**Q5J801 (Endopin 2B), Bos taurus**

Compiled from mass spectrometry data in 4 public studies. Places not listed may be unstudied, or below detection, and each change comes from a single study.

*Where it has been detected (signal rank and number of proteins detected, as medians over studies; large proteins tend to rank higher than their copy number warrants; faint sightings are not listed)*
• kidney [#250 of 5200 (1 study)]
• arcuate nucleus [#520 of 4300 (1 study)]
• cumulus cells [#370 of 2100 (1 study)]
• rumen epithelium [#670 of 3000 (1 study)]